Title: LOC123181541 – Major facilitator superfamily (MFS) profile domain-containing protein in Triticum aestivum

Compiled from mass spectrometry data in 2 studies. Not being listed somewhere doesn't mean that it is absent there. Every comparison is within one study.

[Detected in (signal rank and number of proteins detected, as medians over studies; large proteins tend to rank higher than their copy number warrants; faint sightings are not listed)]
* leaf | no. 1200 of 4100 (1 study)
* wheat flour | no. 1300 of 1900 (1 study)

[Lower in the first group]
* leaves of hydroponically grown wheat seedlings (cultivar Leningradskaya 6) | drought (20% PEG-6000, 8 days) vs control | 1.3x (n=3)